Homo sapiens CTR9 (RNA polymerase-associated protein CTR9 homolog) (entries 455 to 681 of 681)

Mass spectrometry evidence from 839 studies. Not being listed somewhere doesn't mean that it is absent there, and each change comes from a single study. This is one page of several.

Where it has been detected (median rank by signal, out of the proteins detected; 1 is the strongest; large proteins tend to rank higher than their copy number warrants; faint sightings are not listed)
- aortic endothelial cells [no. 3800 of 8600 (1 study)]
- kidney endothelial cells [no. 3800 of 8500 (1 study)]
- stem cell-derived islets [no. 2800 of 4700 (1 study)]
- NT2-D1 cells [no. 2900 of 4800 (1 study)]
- iPSC-derived midbrain progenitor cells [no. 3400 of 6700 (1 study)]
- ovarian tumor [no. 3600 of 7300 (3 studies, 3000 to 3800)]
- breast tumor [no. 3200 of 5800 (2 studies, 3100 to 3300)]
- tumor [no. 3300 of 6200 (1 study)]
- MDA-MB-415 cells [no. 2700 of 4000 (1 study)]
- A1847 cells [no. 2800 of 4400 (1 study)]
- 451Lu cells [no. 2600 of 4000 (1 study)]
- pancreatic neuroendocrine neoplasm [no. 3600 of 7000 (1 study)]
- pluripotent stem cell-derived neurons [no. 2700 of 4100 (1 study)]
- skin tumor [no. 3400 of 6500 (1 study)]
- lung endothelial cells [no. 3900 of 8500 (1 study)]
- luminal progenitor cells [no. 3300 of 5800 (1 study)]
- vertebra [no. 3200 of 5700 (1 study)]
- Huh7 xenograft tumor (Homo sapiens with Mus musculus) [no. 2800 of 4400 (1 study)]
- iPSC-derived macrophages [no. 3700 of 7200 (2 studies, 3600 to 3700)]
- pelvis bone marrow [no. 3200 of 5500 (1 study)]
- melanoma [no. 3700 of 7400 (2 studies, 3100 to 4400)]
- patient-derived glioblastoma cells [no. 2800 of 4100 (1 study)]
- enteroids [no. 3500 of 6300 (1 study)]
- nasal epithelium ALI culture [no. 2900 of 4300 (1 study)]
- HCT-15 cells [no. 3200 of 5400 (1 study)]
- monocyte-derived macrophages [no. 3500 of 6200 (2 studies, 3400 to 3500)]
- dermal fibroblasts [no. 3500 of 6400 (3 studies, 2700 to 3600)]
- pancreatic stellate cells [no. 2900 of 4200 (1 study)]
- VL-17A cells [no. 3500 of 6100 (1 study)]
- breast [no. 3600 of 6600 (2 studies, 2500 to 4800)]
- HepAD38 cells [no. 3000 of 4400 (1 study)]
- nasal epithelium ALI culture (Homo sapiens with Severe acute respiratory syndrome coronavirus 2) [no. 3000 of 4300 (1 study)]
- tonsil [no. 3200 of 5000 (1 study)]
- PC-3 cells [no. 3800 of 7200 (6 studies, 1500 to 4400)]
- transplanted colon organoids [no. 3100 of 4700 (1 study)]
- SNU-387 cells [no. 3600 of 6300 (2 studies, 2700 to 4500)]
- metastatic pancreatic ductal adenocarcinoma tumor [no. 3800 of 7000 (1 study)]
- cardiac endothelial cells [no. 4200 of 8400 (1 study)]
- endothelial colony forming cells [no. 4200 of 8300 (1 study)]
- ovarian carcinoma [no. 3000 of 4400 (1 study)]
- mesangial cells [no. 3900 of 6800 (1 study)]
- germinal vesicle oocytes [no. 3600 of 6000 (1 study)]
- articular chondrocytes [no. 4000 of 7200 (1 study)]
- liver endothelial cells [no. 4300 of 8400 (1 study)]
- 143B cells [no. 3200 of 4500 (1 study)]
- colorectal tumor [no. 4200 of 8000 (2 studies, 3900 to 4600)]
- blood outgrowth endothelial cells [no. 4300 of 8300 (1 study)]
- lung tumor [no. 3700 of 5900 (2 studies, 3300 to 4000)]
- cortical organoids [no. 3300 of 4900 (3 studies, 2800 to 3400)]
- iPSC-derived midbrain dopaminergic neurons [no. 4000 of 6800 (2 studies, 3700 to 4300)]
- umbilical vein endothelial cells [no. 3700 of 5900 (3 studies, 2500 to 3800)]
- liver metastasis [no. 4100 of 7000 (1 study)]
- kidney [no. 3900 of 6400 (1 study)]
- proximal tubular epithelial cells [no. 3900 of 6400 (1 study)]
- head and neck squamous cell carcinoma tumor [no. 4700 of 9200 (1 study)]
- exocrine pancreas parenchyma [no. 3800 of 5900 (1 study)]
- intestinal epithelial cell monolayers [no. 3700 of 5500 (1 study)]
- skin [no. 3700 of 5400 (1 study)]
- brain [no. 4000 of 6300 (1 study)]
- skin organoid epidermis [no. 4300 of 7100 (1 study)]
- patient-derived tumoroids [no. 4200 of 6600 (1 study)]
- prefrontal cortex [no. 4800 of 8500 (1 study)]
- hepatic stellate cells [no. 4100 of 6400 (1 study)]
- liver [no. 4500 of 7500 (2 studies, 4100 to 4800)]
- thoracic aorta [no. 4600 of 6800 (1 study)]
- colon goblet cells [no. 4700 of 6800 (1 study)]
- microglia [no. 5000 of 7200 (1 study)]
- iPSC-derived dopaminergic neurons [no. 6100 of 8800 (1 study)]

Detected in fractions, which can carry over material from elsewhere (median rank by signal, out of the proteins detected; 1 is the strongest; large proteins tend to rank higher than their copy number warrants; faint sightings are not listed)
- Huh7 cells, nucleus [no. 370 of 4200 (1 study)]
- RPE1 cells, chromatin [no. 490 of 4600 (1 study)]
- KU812 cells, RNA-binding proteome [no. 280 of 1400 (1 study)]
- HAP1 cells, nucleus [no. 380 of 2400 (1 study)]
- fibroblasts, nucleus [no. 640 of 6600 (1 study)]
- fibroblasts, nucleus (Homo sapiens with Murine respirovirus) [no. 640 of 6600 (1 study)]
- HEK293 cells, chromatin [no. 540 of 4500 (1 study)]
- Jurkat cells, nucleus [no. 450 of 1900 (1 study)]
- HEK293T cells, REEP5-positive ER membrane vesicles [no. 630 of 3700 (1 study)]
- HCT116 cells, nucleus [no. 570 of 2900 (2 studies, 180 to 950)]
- REH cells, nucleus [no. 390 of 1400 (1 study)]
- HL-60 cells, nucleus [no. 400 of 1300 (1 study)]
- HEK293F cells, nucleus [no. 830 of 5100 (1 study)]
- HEK293 cells, nucleoplasm [no. 740 of 4000 (1 study)]
- AMO-1 cells, cell surface [no. 690 of 3300 (1 study)]
- U2OS cells, microtubule-enriched residue [no. 690 of 2800 (1 study)]
- HEK293 cells, cytosol [no. 840 of 3500 (1 study)]
- K562 cells, NP-40-soluble fraction [no. 1200 of 5400 (1 study)]
- HEK293 cells, Sarkosyl-soluble fraction [no. 920 of 3300 (1 study)]
- kidney organoids, extracellular matrix [no. 960 of 3500 (1 study)]
- PC-3 cells, extracellular vesicles [no. 990 of 3600 (1 study)]
- HCT116 cells, cytoplasm [no. 960 of 3200 (1 study)]
- RPMI 8226 cells, cell surface [no. 990 of 3400 (1 study)]
- LNCaP cells, extracellular vesicles [no. 1100 of 3800 (1 study)]
- rhabdomyosarcoma cells, membranes [no. 1300 of 4500 (1 study)]
- MDA-MB-231 cells, nucleus [no. 1400 of 4600 (1 study)]
- Huh7 cells, cytoplasm [no. 1500 of 5700 (1 study)]
- IMR-90 cells, insoluble fraction [no. 1800 of 7300 (1 study)]

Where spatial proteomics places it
- nucleus [NCI-H1568 cells, NCI-H1975 cells, NCI-H2009 cells, NCI-H727 cells, U2OS cells, liver, HEK293 cells, SGBS adipocytes, SGBS preadipocytes]
- nucleosol [HCC827 cells, MCF7 cells, NCI-H322 cells]

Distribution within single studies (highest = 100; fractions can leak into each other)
- HCC2157 cells 100, HCC1599 cells 65, MDA-MB-453 cells 57, SUM185PE cells 55, down to MDA-MB-231 cells 46
- HT-29 cells 100, induced pluripotent stem cells 80, RKO cells 50
- KYSE-270 cells 100, SU.86.86 cells 99, TT cells 64, COR-L24 cells 49
- induced pluripotent stem cells 100, iPSC-derived endothelial cells 26, HUVEC 22
- HCT116 cells 100, HEK293T cells 71, RPE1 cells 52, U2OS cells 49
- HLF cells 100, Hep3B cells 100, PH5CH hepatocytes 97, HLE cells 96, down to SNU-387 cells 45
- SK-MEL-147 cells 100, Jurkat cells 89, LPS141 cells 83, SK-MEL-2 cells 75, down to MCF7 cells 47
- AsPC-1 cells 100, PANC-1 cells 91, Panc 10.05 cells 84, MIA PaCa-2 cells 72, down to SW1990 cells 54
- Hep3B cells 100, HLF cells 100, PH5CH cells 97, HLE cells 96, down to SNU-387 cells 45
- A2780 cells 100, NIH:OVCAR-3 cells 99, IGROV1 cells 84, OVSAHO cells 78, down to SK-OV-3 cells 37
- fractions of HEK293T cells: REEP5-positive ER membrane vesicles 100, whole 32, microsomes 25

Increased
- crude chromatin fraction of human HEK293 cells; heat shock vs control: 2.9x (n=3)
- crude chromatin fraction of human HEK293 cells; heat shock followed by recovery vs control: 2.3x (n=3)
- human hematopoietic stem cells cultured ex vivo; day 11 vs day 7 of culture: 3.1x (n=4)
- hepatic progenitor cells (day 9 of differentiation) derived from human embryonic stem cells; HNF4A DNA-binding domain deletion vs wild type, at day 9: 2x (n=4)
- human HFF-1 foreskin fibroblasts; HCMV infection (72 h) vs mock, in wild-type cells: 1.7x (n=4)
- human HT-29 colorectal adenocarcinoma cells; 25 µM mitragynine (24 h) vs DMSO vehicle: 1.6x (n=5)
- human iPSC-derived NGN2-induced glial-free excitatory neurons (igNeurons) differentiated from iPSCs; day 40 neurons vs undifferentiated iPSCs: 1.6x (n=3)
- human induced pluripotent stem cells 201B7 vs human dermal fibroblasts HDF1388 in culture; iPSC 201B7 vs parental dermal fibroblasts: 2.2x (n=3)
- liver tissue from patients with hepatocellular carcinoma; hepatocellular carcinoma tumor vs adjacent non-tumor tissue: 4.9x (n=124)
- early-stage non-small cell lung cancer tumours; large cell neuroendocrine carcinoma vs adenocarcinoma: 1.6x (n=10)
- laser-microdissected cells from FFPE lymph node tissue of a patient with composite lymphoma; classical Hodgkin lymphoma cells vs small lymphocytic lymphoma cells: 2.1x (n=4, technical repeats)
- human PaTu-8988T pancreatic cancer cells; 5 uM brequinar (24 h) vs DMSO: 1.4x (n=3)

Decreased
- human A549 lung adenocarcinoma cells; bleomycin (60 ug/mL, 72 h) vs DMSO control: 1.5x (n=5)
- 10-week cortical organoids differentiated from human induced pluripotent stem cells vs human induced pluripotent stem cells (UCLiOO017-A-1 line); cortical organoids (IDMA medium) vs undifferentiated iPSCs: 2.9x (n=3)
- 10-week cortical organoids differentiated from human induced pluripotent stem cells vs human induced pluripotent stem cells (UCLiOO017-A-1 line); cortical organoids (BrainPhys medium) vs undifferentiated iPSCs: 4.6x (n=3)
- human neocortex-derived neuroepithelial stem cell cultures; 120 days of differentiation vs undifferentiated stem cells: 2x (n=2)
- normal human epidermal keratinocytes cultured from neonatal foreskin; Q-VD-OPh vs DMSO vehicle: 12x (n=3)
- human hTERT RPE-1 retinal pigment epithelial cells; ionizing radiation-induced senescence vs proliferating cells: 2.4x (n=4)
- human imBMEP-A immortalized bone marrow erythroid progenitor cells; day 7 vs day 0 of differentiation: 5.9x (n=8)
- proliferative early-passage human IMR90 lung fibroblasts; Inflachromene (5 days) vs untreated: 1.6x (n=3)
- human iPSC-derived cells carrying doxycycline-inducible NGN2, cultured feeder-free; day 7 of neuronal induction vs undifferentiated iPSCs: 1.7x (n=3)
- human iPSC-derived cells carrying doxycycline-inducible NGN2, cultured feeder-free; day 14 of neuronal induction vs undifferentiated iPSCs: 1.8x (n=3)
- human iPSC-derived cardiomyocytes; day 60 vs day 5 of maturation, wild type: 2.8x (n=3)
- human iPSC-derived cardiomyocytes; day 60 vs day 5 of maturation, cTnC D65A mutant: 4.6x (n=3)
- human iPSC-derived endothelial cells vs human induced pluripotent stem cells; iPSC-derived endothelial cells (day 21) vs undifferentiated iPSCs: 2.8x (n=3)
- human KOLF2.1J iPSCs differentiated into neurons in culture; day 10 of neuronal differentiation vs undifferentiated iPSCs: 1.8x (n=5)
- human KOLF2.1J iPSCs differentiated into neurons in culture; day 14 of neuronal differentiation vs undifferentiated iPSCs: 2.3x (n=5)
- human KOLF2.1J iPSCs differentiated into neurons in culture; day 21 of neuronal differentiation vs undifferentiated iPSCs: 2.3x (n=5)
- human KOLF2.1J iPSCs differentiated into neurons in culture; day 28 of neuronal differentiation vs undifferentiated iPSCs: 2.5x (n=5)
- human Ff-I01 iPSCs differentiated into hepatocyte-like cells in 2D culture; day 17 of differentiation vs day 0 iPSCs: 1.4x (n=2)
- human Ff-I01 iPSCs differentiated into hepatocyte-like cells in 2D culture; day 21 of differentiation vs day 0 iPSCs: 1.8x (n=3)
- NP-40-soluble proteins of human K562 cells; heat shock (0 h recovery) vs mock shock: 2x (n=3)
- NP-40-soluble proteins of human K562 cells; heat shock (1 h recovery) vs mock shock: 1.7x (n=3)
- NP-40-soluble proteins of human K562 cells; heat shock (2 h recovery) vs mock shock: 1.5x (n=3)
- NP-40-soluble proteins of human K562 cells; heat shock (3 h recovery) vs mock shock: 1.5x (n=3)
- RNA-crosslinked protein interphase (OOPS) from human KU812 cells; RUNX1 depletion vs control: 1.6x (n=3)
- human MCF7 breast cancer cells; tamoxifen-resistant (TAMR) vs parental, both serum-starved and unstimulated: 1.5x (n=3)
- human MDA-MB-231 breast cancer cells; palbociclib (7 days) vs DMSO, in serum-containing medium: 1.7x (n=2)
- human MDA-MB-231 breast cancer cells; palbociclib (7 days) vs DMSO, serum-free medium for the last 24 h: 1.7x (n=3)
- primary human myotubes differentiated in culture from skeletal muscle myoblasts in serum-free medium; day 10 vs day 1 of differentiation, with IGF1: 1.8x (n=4)
- pancreatic cells differentiated in vitro from human embryonic stem cell line HUES8; day 59 duct-like organoids vs day 13 pancreatic progenitors: 1.3x (n=3)
- human PC3 prostate cancer cells vs human RWPE-1 benign prostate epithelial cells; PC3 prostate cancer cells vs benign RWPE-1 cells, both in MEM: 1.9x (n=3)
- human ReNcell neural stem cells differentiated into neurons; day 3 vs day 0 of neuronal induction, 2D culture: 1.5x (n=2)
- human ReNcell neural stem cells differentiated into neurons; day 8 vs day 0 of neuronal induction, 2D culture: 1.7x (n=2)
- human ReNcell neural stem cells differentiated into neurons; day 18 vs day 0 of neuronal induction, 2D culture: 1.9x (n=2)
- human RPE1 cells arrested in G1 with palbociclib; palbociclib 6 days vs 2 days: 1.4x (n=3)
- human SH-SY5Y neuroblastoma cells; differentiation for 10 days vs undifferentiated, wild type: 1.5x (n=3)
- human WI-38 fibroblast cells; aging vs control: 2.1x

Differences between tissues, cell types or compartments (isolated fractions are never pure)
- Homo sapiens A549 cells; late vs early endosomes, infected without amphotericin B: 1.9x lower (n=3)
- Homo sapiens CD4+ T cells; nucleus vs cytosol, resting cells: 7.8x higher (n=3)
- Homo sapiens cultured cells; nucleus vs cytoplasm in mock-infected cells: 7x higher (n=4)
- Homo sapiens; fibroblasts vs iPSCs: 1.6x lower (n=3)
- Homo sapiens; foreskin fibroblasts vs HS980 embryonic stem cells: 1.3x lower (n=3)
- Homo sapiens foreskin fibroblasts; nuclear vs cytoplasmic fraction, mock-infected: 7x higher (n=3)
- Homo sapiens HEK293F cells; nuclear fraction vs cytoplasmic fraction: 11x higher (n=4)
- human HEK293T cells expressing cleavable epitope-tagged REEP5; microsomes vs cell lysate: 1.4x lower (n=3)
- human HEK293T cells expressing cleavable epitope-tagged SEC61b; microsomes vs cell lysate: 1.8x lower (n=3)
- Homo sapiens; HUVECs vs iPSCs: 3.6x lower (n=3)
- extracellular vesicles from conditioned medium of human Jurkat cells; 100,000 g pellet vs 10,000 g pellet: 2.3x lower (n=3)
- Homo sapiens; KURAMOCHI vs OVSAHO cells: 1.5x lower (n=6)
- Homo sapiens; KURAMOCHI vs NIHOVCAR3 cells: 1.9x lower (n=6)
- Homo sapiens; liver sinusoidal endothelial cells vs hepatocytes: 3.8x higher (n=3)
- human neural stem cells; nucleus vs whole cell input: 1.6x higher (n=4)
- Homo sapiens; RKO cells vs iPSCs: 1.6x lower (n=3)
- Homo sapiens; SCC-25 cells vs HSC-6 cells: 1.8x lower (n=3)

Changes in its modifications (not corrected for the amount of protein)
- S1020 phosphorylation (Q6PD62): human MIA PaCa-2 pancreatic cancer cells; MRTX1257 (24 h) vs DMSO: 2.5x higher (n=4)
- S1043 phosphorylation (Q6PD62): human MIA PaCa-2 pancreatic cancer cells; MRTX1257 (24 h) vs DMSO: 3.1x higher (n=4)
- S1043 phosphorylation (Q6PD62): human SW837 colorectal cancer cells; MRTX1257 (72 h) vs DMSO: 4.7x higher (n=4)
- S1066 phosphorylation (Q6PD62): human MIA PaCa-2 pancreatic cancer cells; MRTX1257 (24 h) vs DMSO: 1.5x higher (n=4)
- S1066 phosphorylation (Q6PD62): human pancreatic ductal adenocarcinoma cells; copanlisib (24 h) vs vehicle control (24 h): 1.9x higher (n=3)
- S1066 phosphorylation (Q6PD62): human pancreatic ductal adenocarcinoma cells; copanlisib plus subasumstat (24 h) vs vehicle control (24 h): 1.7x higher (n=3)
- S1066 phosphorylation (Q6PD62): human SW837 colorectal cancer cells; MRTX1257 (24 h) vs DMSO: 2.2x higher (n=4)
- S1066 phosphorylation (Q6PD62): human SW837 colorectal cancer cells; MRTX1257 (72 h) vs DMSO: 2.9x higher (n=4)
- S1068 phosphorylation (Q6PD62): human SW837 colorectal cancer cells; MRTX1257 (72 h) vs DMSO: 8x higher (n=4)
- S1072 phosphorylation (Q6PD62): human pancreatic ductal adenocarcinoma cells; copanlisib (24 h) vs vehicle control (24 h): 1.8x higher (n=3)
- S1072 phosphorylation (Q6PD62): human pancreatic ductal adenocarcinoma cells; copanlisib plus subasumstat (24 h) vs vehicle control (24 h): 1.5x higher (n=3)
- S1072 phosphorylation (Q6PD62): human pluripotent stem cells differentiating into cerebral organoids; 1 day vs 0 min of differentiation: 1.4x lower (n=4)
- S1072 phosphorylation (Q6PD62): human SW837 colorectal cancer cells; MRTX1257 (24 h) vs DMSO: 4x higher (n=4)
- S1072 phosphorylation (Q6PD62): human SW837 colorectal cancer cells; MRTX1257 (72 h) vs DMSO: 6.4x higher (n=4)
- S1081 phosphorylation (Q6PD62): human retinal pigment epithelial cells; USP7 inhibitor (4 h) vs untreated: 1.4x lower (n=2)
- S1081 phosphorylation (Q6PD62): human retinal pigment epithelial cells; okadaic acid vs untreated: 1.4x lower (n=3)
- S1085 phosphorylation (Q6PD62): human 59M ovarian cancer cells; CT45 siRNA vs control siRNA, carboplatin: 2x lower (n=4)
- S1085 phosphorylation (Q6PD62): human A549-ACE2 cells; SARS-CoV-2 infection (24 h) vs mock: 1.9x lower (n=3)
- S1085 phosphorylation (Q6PD62): human MIA PaCa-2 pancreatic cancer cells; MRTX1257 (24 h) vs DMSO: 1.4x higher (n=4)
- S1085 phosphorylation (Q6PD62): human retinal pigment epithelial cells; USP7 inhibitor (2 h) vs untreated: 1.5x lower (n=3)
- S1085 phosphorylation (Q6PD62): human retinal pigment epithelial cells; USP7 inhibitor (4 h) vs untreated: 1.8x lower (n=2)
- S1085 phosphorylation (Q6PD62): human retinal pigment epithelial cells; okadaic acid vs untreated: 1.7x lower (n=3)
- S1087 phosphorylation (Q6PD62): human retinal pigment epithelial cells; USP7 inhibitor (4 h) vs untreated: 2.2x lower (n=2)
- S1087 phosphorylation (Q6PD62): human retinal pigment epithelial cells; okadaic acid vs untreated: 1.8x lower (n=3)
- S1097 phosphorylation (Q6PD62): washed blood platelets from healthy adult volunteers; CRP-XL (10 µg/ml, 5 min) vs resting: 1.5x higher (n=5)
- S1097 phosphorylation (Q6PD62): human MIA PaCa-2 pancreatic cancer cells; MRTX1257 (24 h) vs DMSO: 2x higher (n=4)
- S1097 phosphorylation (Q6PD62): human PANC-1 pancreatic carcinoma cells; vvDD-IL2 vaccinia virus infection vs mock: 1.7x lower (n=4)
- S1099 phosphorylation (Q6PD62): human PANC-1 pancreatic carcinoma cells; vvDD-IL2 vaccinia virus infection vs mock: 2x lower (n=4)
- S1102 phosphorylation (Q6PD62): human MIA PaCa-2 pancreatic cancer cells; MRTX1257 (24 h) vs DMSO: 4.9x higher (n=4)
- S1102 phosphorylation (Q6PD62): human PANC-1 pancreatic carcinoma cells; vvDD-IL2 vaccinia virus infection vs mock: 1.8x lower (n=4)
- S941 phosphorylation (Q6PD62): human pluripotent stem cells differentiating into cerebral organoids; 1 day vs 0 min of differentiation: 1.6x lower (n=4)
- S941 phosphorylation (Q6PD62): human SW837 colorectal cancer cells; MRTX1257 (24 h) vs DMSO: 1.7x higher (n=4)
- S941 phosphorylation (Q6PD62): human SW837 colorectal cancer cells; MRTX1257 (72 h) vs DMSO: 2.1x higher (n=4)
- S941 and/or S943 phosphorylation (Q6PD62): human 59M ovarian cancer cells; CT45 siRNA vs control siRNA, untreated: 1.6x higher (n=4)
- S941 and/or S943 phosphorylation (Q6PD62): human foreskin fibroblast HFF-1 cells; monkeypox virus infection (24 h) vs mock: 1.6x lower (n=5)
- S941 and/or S943 phosphorylation (Q6PD62): human retinal pigment epithelial cells; okadaic acid vs untreated: 1.4x lower (n=3)
- S941 and/or S943 phosphorylation (Q6PD62): human RPE-1 retinal pigment epithelial cells; kinase-dead DYRK1A(K188R)-SFB vs wild-type DYRK1A-SFB overexpression: 1.6x lower (n=4)
- S943 phosphorylation (Q6PD62): human MIA PaCa-2 pancreatic cancer cells; MRTX1257 (24 h) vs DMSO: 2.3x higher (n=4)
- S943 phosphorylation (Q6PD62): human SW837 colorectal cancer cells; MRTX1257 (24 h) vs DMSO: 1.8x higher (n=4)
- S970 phosphorylation (Q6PD62): human 5637 bladder cancer cells; hypoxia and glucose deprivation vs normoxia and glucose-replete: quantified only in 5637 normoxia (n=3)
- S970 phosphorylation (Q6PD62): human 59M ovarian cancer cells; CT45 siRNA vs control siRNA, carboplatin: 1.6x lower (n=4)
- S970 phosphorylation (Q6PD62): human cardiac organoids derived from pluripotent stem cells in culture; mavacamten vs DMSO control: 85x higher (n=4)
- S970 phosphorylation (Q6PD62): human cardiac organoids derived from pluripotent stem cells in culture; nifedipine vs DMSO control: 78x higher (n=4)
- S970 phosphorylation (Q6PD62): human RPE1 epithelial cells; DYRK1B-SFB overexpression (doxycycline, 36 h) vs DYRK1B control line: 1.3x lower (n=2)
- S970 phosphorylation (Q6PD62): human skin-derived mast cells cultured from skin; SCF (8 min) vs untreated: 3x lower (n=3)
- S970 phosphorylation (Q6PD62): human SW837 colorectal cancer cells; MRTX1257 (72 h) vs DMSO: 1.5x lower (n=4)
- T925 phosphorylation (Q6PD62): mononuclear cells from acute myeloid leukemia patient blood, snap-frozen; overnight delay vs direct processing, both snap-frozen: 15x lower (n=2)
- T925 phosphorylation (Q6PD62): human OVCAR5 ovarian cancer cells; cisplatin for 24 h vs untreated, V5-CT45 cells: 1.7x lower (n=4)
- T925 phosphorylation (Q6PD62): human retinal pigment epithelial cells; okadaic acid vs untreated: 1.4x lower (n=3)
- T925 phosphorylation (Q6PD62): differentiated human SGBS adipocytes at day 12; 2 µM rosiglitazone vs solvent control: 6.4x higher (n=4)
- T925 phosphorylation (Q6PD62): human U2OS cells; longdaysin (10 µM, 48 h) vs DMSO: 1.3x lower (n=3)
- Y881 phosphorylation (Q6PD62): human skin-derived mast cells cultured from skin; SCF (30 min) vs untreated: quantified only in SCF 30 min (n=3)
- Y881 phosphorylation (Q6PD62): human skin-derived mast cells cultured from foreskin tissue; SCF (30 min) vs untreated: quantified only in SCF 30 min (n=3)